Pm20d2 Xaa-Arg dipeptidase in Mus musculus [A3KG59]

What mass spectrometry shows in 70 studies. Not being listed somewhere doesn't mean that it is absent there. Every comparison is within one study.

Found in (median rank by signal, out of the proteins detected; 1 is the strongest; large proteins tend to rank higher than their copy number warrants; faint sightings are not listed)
  left ventricle — rank 1100 of 4700 (6 studies, 200 to 1500)
  diaphragm — rank 1400 of 6100 (1 study)
  soleus muscle — rank 1300 of 4500 (6 studies, 230 to 1800)
  right ventricle — rank 1400 of 4900 (3 studies, 960 to 1400)
  heart — rank 1300 of 3900 (25 studies, middle half 1000 to 1700)
  cardiomyocytes — rank 1300 of 3900 (2 studies, 1100 to 1500)
  muscle-tendon junction — rank 1400 of 3400 (1 study)
  tibialis anterior muscle — rank 1200 of 2500 (2 studies, 1200 to 1300)
  skeletal muscle — rank 1500 of 3700 (10 studies, middle half 1300 to 1700)
  heart left ventricle — rank 1800 of 5000 (3 studies, 1200 to 3400)
  right atrium — rank 1900 of 5500 (1 study)
  left atrium — rank 2000 of 5500 (1 study)
  heart infarct border zone — rank 1500 of 2900 (1 study)
  rectus femoris muscle — rank 1500 of 2700 (1 study)
  triceps brachii muscle — rank 1400 of 2000 (1 study)
  muscle — rank 1800 of 3500 (1 study)
  brown adipose tissue — rank 2500 of 5300 (3 studies, 2100 to 3500)
  gastrocnemius muscle — rank 2100 of 3800 (4 studies, 1700 to 2800)
  pancreas — rank 2200 of 3700 (2 studies, 220 to 4100)
  tendon — rank 2300 of 3600 (1 study)
  sublingual gland — rank 2600 of 3900 (1 study)
  microglia — rank 3900 of 8300 (2 studies, 3000 to 4900)
  astrocytes — rank 3600 of 6200 (1 study)
  ovary — rank 4400 of 7900 (1 study)
  testis — rank 4800 of 7200 (1 study)
  lung — rank 5700 of 9700 (1 study)
  stomach — rank 5200 of 7700 (1 study)

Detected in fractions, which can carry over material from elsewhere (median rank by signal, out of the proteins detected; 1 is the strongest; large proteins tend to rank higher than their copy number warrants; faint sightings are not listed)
  pancreas, peptide fraction (molecular weight cut-off filtrate) — rank 120 of 510 (1 study)

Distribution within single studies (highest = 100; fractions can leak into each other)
  right ventricle 100, left ventricle 100, right atrium 55, left atrium 47
  heart 100, skeletal muscle 54, stomach 6

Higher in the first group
  COX10 knockout vs wild type, in gastrocnemius muscle of adult male mice: 1.8× (n=3)
  aged (24 months) vs young (2 months), in decellularized extracellular matrix of heart tissue from mice: 3.4× (n=3)
  Coasy ASO vs control ASO, both on CDAHFD, in liver of mice: 1.6× (n=6)

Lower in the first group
  high-fat diet vs low-fat diet, in pancreas of C57BL/6J mice: 2× (n=12)
  Pkp2 conditional knockout vs control, in right ventricle of mice: 1.6× (n=5)
  p300/CBP double knockout (day 5) vs wild type, in tibialis anterior skeletal muscle of adult mice: 1.4× (n=3)

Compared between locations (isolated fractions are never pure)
  left atrium vs left ventricle, in heart tissue of mice: 2× lower (n=3)
  right atrium vs right ventricle, in heart tissue of mice: 1.8× lower (n=3)